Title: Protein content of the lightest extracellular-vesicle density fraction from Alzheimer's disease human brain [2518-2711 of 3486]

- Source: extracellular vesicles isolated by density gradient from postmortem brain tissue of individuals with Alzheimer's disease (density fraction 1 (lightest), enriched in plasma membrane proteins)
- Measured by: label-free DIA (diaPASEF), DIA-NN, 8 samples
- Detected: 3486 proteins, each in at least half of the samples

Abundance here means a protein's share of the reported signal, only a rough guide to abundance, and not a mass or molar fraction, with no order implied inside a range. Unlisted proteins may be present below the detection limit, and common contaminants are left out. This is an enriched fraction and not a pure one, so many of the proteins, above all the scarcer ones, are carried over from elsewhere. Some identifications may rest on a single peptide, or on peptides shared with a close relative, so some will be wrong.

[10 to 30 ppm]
Symbol	Description
ABCA2	ATP-binding cassette sub-family A member 2
ACOX3	Peroxisomal acyl-coenzyme A oxidase 3
ADH1B	All-trans-retinol dehydrogenase [NAD(+)] ADH1B
AGO2/AGO1	Protein argonaute-2
AHNAK2	Protein AHNAK2
AIDA	Axin interactor, dorsalization-associated protein
AKAP5	A-kinase anchor protein 5
ALDH3B1	Aldehyde dehydrogenase family 3 member B1
ALOX5	Polyunsaturated fatty acid 5-lipoxygenase
AMDHD2	N-acetylglucosamine-6-phosphate deacetylase
ANK1/ANK2/ANK3	Ankyrin-1
AP3S2	AP-3 complex subunit sigma-2
APC	Adenomatous polyposis coli protein
API5	Apoptosis inhibitor 5
APLP1	Amyloid beta precursor like protein 1
ARMC1	Armadillo repeat-containing protein 1
ARMT1	Damage-control phosphatase ARMT1
ASIC2	Acid-sensing ion channel 2
BRK1	Protein BRICK1
CA12	Carbonic anhydrase 12
CAMK1/CAMK1D	Calcium/calmodulin-dependent protein kinase type 1
CASKIN1	Caskin-1
CAV2	Caveolin-2
CBL	E3 ubiquitin-protein ligase CBL
CCDC90B	Coiled-coil domain-containing protein 90B, mitochondrial
CCZ1B/CCZ1	Vacuolar fusion protein CCZ1 homolog B
CDC42BPB	Serine/threonine-protein kinase MRCK beta
CDH4	Cadherin-4
CELF2	CUGBP Elav-like family member 2
CEP41	Centrosomal protein of 41 kDa
CLIP1	CAP-Gly domain-containing linker protein 1
COL4A2	Collagen alpha-2(IV) chain
COPS7A	COP9 signalosome complex subunit 7a
CPT1A	Carnitine O-palmitoyltransferase 1, liver isoform
CRBN	Protein cereblon
CREG1	Protein CREG1
CRYGS	Gamma-crystallin S
CSE1L	Exportin-2
CSK	Tyrosine-protein kinase CSK
CSNK2A2	Casein kinase II subunit alpha'
CTSA	Lysosomal protective protein
DCLK2	Serine/threonine-protein kinase DCLK2
DNAJB4	DnaJ homolog subfamily B member 4
DOCK9	Dedicator of cytokinesis protein 9
DPY19L1	Protein C-mannosyl-transferase DPY19L1
ECE2/EEF1AKMT4-ECE2	Endothelin-converting enzyme 2
EFR3A/EFR3B	Protein EFR3 homolog A
EFR3B	Protein EFR3 homolog B
EIF3CL/EIF3C	Eukaryotic translation initiation factor 3 subunit C-like protein
EIF3H	Eukaryotic translation initiation factor 3 subunit H
EIF3L	Eukaryotic translation initiation factor 3 subunit L
EML4	Echinoderm microtubule-associated protein-like 4
ETHE1	Persulfide dioxygenase ETHE1, mitochondrial
EVL	Ena/VASP-like protein
EXOC6B	Exocyst complex component 6B
EXOC7	Exocyst complex component 7
FARSB	Phenylalanine--tRNA ligase beta subunit
FBXO41	F-box only protein 41
FBXW9	F-box/WD repeat-containing protein 9
FHIT	Bis(5'-adenosyl)-triphosphatase
FNBP1	Formin-binding protein 1
FNBP1L	Formin-binding protein 1-like
FRMD5	FERM domain-containing protein 5
FTO	Alpha-ketoglutarate-dependent dioxygenase FTO
GABRG1	Gamma-aminobutyric acid receptor subunit gamma-1
GART	Trifunctional purine biosynthetic protein adenosine-3
GDPD5	Glycerophosphodiester phosphodiesterase domain-containing protein 5
GNL1	Guanine nucleotide-binding protein-like 1
GPR17	Uracil nucleotide/cysteinyl leukotriene receptor
GPT	Alanine aminotransferase 1
GSTK1	Glutathione S-transferase kappa 1
GSTZ1	Maleylacetoacetate isomerase
GUCY1A1	Guanylate cyclase soluble subunit alpha-1
HKDC1	Hexokinase HKDC1
HLA-DQA1	HLA class II histocompatibility antigen, DQ alpha 1 chain
HNRNPH3	Heterogeneous nuclear ribonucleoprotein H3
HNRNPL	Heterogeneous nuclear ribonucleoprotein L
HRG	Histidine-rich glycoprotein
HSDL1	Inactive hydroxysteroid dehydrogenase-like protein 1
HSPA13	Heat shock 70 kDa protein 13
HTRA2	Serine protease HTRA2, mitochondrial
HYCC2	Hyccin 2
IGF2R	Cation-independent mannose-6-phosphate receptor
IGHV3-23/IGHV3-30/IGHV3-30-5	Immunoglobulin heavy variable 3-23
IGKV3-20	Immunoglobulin kappa variable 3-20
JCHAIN	Immunoglobulin J chain
KCNH1	Voltage-gated delayed rectifier potassium channel KCNH1
KCNJ6	G protein-activated inward rectifier potassium channel 2
KIAA1217	Sickle tail protein homolog
KYAT3	Kynurenine--oxoglutarate transaminase 3
LMF1	Lipase maturation factor 1
LONP1	Lon protease homolog, mitochondrial
LRRC40	Leucine-rich repeat-containing protein 40
LRRC59	Leucine-rich repeat-containing protein 59
LRRC8B	Volume-regulated anion channel subunit LRRC8B
LYN	Tyrosine-protein kinase Lyn
LYZ	Lysozyme C
MAIP1	m-AAA protease-interacting protein 1, mitochondrial
MAP6D1	MAP6 domain-containing protein 1
MAPK8/MAPK9/MAPK10	Mitogen-activated protein kinase 8
MAPK8IP3	C-Jun-amino-terminal kinase-interacting protein 3
MCU	Calcium uniporter protein, mitochondrial
MEMO1	Protein MEMO1
MME	Neprilysin
MOSPD2	Motile sperm domain-containing protein 2
MPP7	MAGUK p55 subfamily member 7
MPZL1	Myelin protein zero-like protein 1
MT-ATP6	ATP synthase F(0) complex subunit a
MT-ND1	NADH-ubiquinone oxidoreductase chain 1
MTCL3	Microtubule cross-linking factor 3
MVD	Diphosphomevalonate decarboxylase
NAA15	N-alpha-acetyltransferase 15, NatA auxiliary subunit
NAA25	N-alpha-acetyltransferase 25, NatB auxiliary subunit
NACA	Nascent polypeptide-associated complex subunit alpha, muscle-specific form
NFS1	Cysteine desulfurase
NLGN3	Neuroligin-3
NOX1	NADPH oxidase 1
NRIP2	Nuclear receptor-interacting protein 2
NTNG2	Netrin-G2
NUCB1	Nucleobindin-1
NUCKS1	Nuclear ubiquitous casein and cyclin-dependent kinase substrate 1
NUMBL	Numb-like protein
PALLD	Palladin
PANK2	Pantothenate kinase 2, mitochondrial
PDCD10	Programmed cell death protein 10
PDK3	[Pyruvate dehydrogenase (acetyl-transferring)] kinase isozyme 3, mitochondrial
PEX11B	Peroxisomal membrane protein 11B
PHAF1	Phagosome assembly factor 1
PI4K2A	Phosphatidylinositol 4-kinase type 2-alpha
PIPOX	Peroxisomal sarcosine oxidase
PLBD1	Phospholipase B-like 1
PLCD3	1-phosphatidylinositol 4,5-bisphosphate phosphodiesterase delta-3
PLPPR4	Phospholipid phosphatase-related protein type 4
PLXNA3/PLXNA1	Plexin-A3
PLXND1	Plexin-D1
PPM1E	Protein phosphatase 1E
PPME1	Protein phosphatase methylesterase 1
PPP2R5A	Serine/threonine-protein phosphatase 2A 56 kDa regulatory subunit alpha isoform
PPP2R5D	Serine/threonine-protein phosphatase 2A 56 kDa regulatory subunit delta isoform
PRKACG	cAMP-dependent protein kinase catalytic subunit gamma
PTDSS1	Phosphatidylserine synthase 1
PTPRN	Receptor-type tyrosine-protein phosphatase-like N
PVALB	Parvalbumin alpha
RNF7	RING-box protein 2
ROBO2/ROBO1	Roundabout homolog 2
RPA3	Replication protein A 14 kDa subunit
RPL12	Large ribosomal subunit protein uL11
RPL19	Large ribosomal subunit protein eL19
RPS19	Small ribosomal subunit protein eS19
RPS25	Small ribosomal subunit protein eS25
RTCA	RNA 3'-terminal phosphate cyclase
S100A16	Protein S100-A16
S1PR3	Sphingosine 1-phosphate receptor 3
SCRN2	Secernin-2
SCYL2	SCY1-like protein 2
SEL1L	Protein sel-1 homolog 1
SERPINB8/SERPINB9	Serpin B8
SHANK3	SH3 and multiple ankyrin repeat domains protein 3
SLC16A3	Monocarboxylate transporter 4
SLC1A1	Excitatory amino acid transporter 3
SLC25A18/SLC25A22	Mitochondrial glutamate carrier 2
SLC5A3	Sodium/myo-inositol cotransporter
SLC8A3	Sodium/calcium exchanger 3
SLK	STE20-like serine/threonine-protein kinase
SNRPA1	U2 small nuclear ribonucleoprotein A'
SNX1	Sorting nexin-1
SPAG9	C-Jun-amino-terminal kinase-interacting protein 4
SPCS3	Signal peptidase complex subunit 3
SPP1	Osteopontin
STK32C	Serine/threonine-protein kinase 32C
STK39	STE20/SPS1-related proline-alanine-rich protein kinase
STMN3	Stathmin-3
TBCC	Tubulin-specific chaperone C
TDRD3	Tudor domain-containing protein 3
THYN1	Thymocyte nuclear protein 1
TIGAR	Fructose-2,6-bisphosphatase TIGAR
TM2D1	TM2 domain-containing protein 1
TMED4	Transmembrane emp24 domain-containing protein 4
TRAPPC1	Trafficking protein particle complex subunit 1
TRAPPC10	Trafficking protein particle complex subunit 10
TRAPPC6B	Trafficking protein particle complex subunit 6B
TXNRD2	Thioredoxin reductase 2, mitochondrial
UAP1	UDP-N-acetylhexosamine pyrophosphorylase
UBE3A	Ubiquitin-protein ligase E3A
UBL4A	Ubiquitin-like protein 4A
UQCC2	Ubiquinol-cytochrome c reductase complex assembly factor 2
VGF	Neurosecretory protein VGF
VPS4A	Vacuolar protein sorting-associated protein 4A
VPS52	Vacuolar protein sorting-associated protein 52 homolog
VTI1A	Vesicle transport through interaction with t-SNAREs homolog 1A
WASHC4	WASH complex subunit 4
WASHC5	WASH complex subunit 5
WDFY3	WD repeat and FYVE domain-containing protein 3
ZER1	Protein zer-1 homolog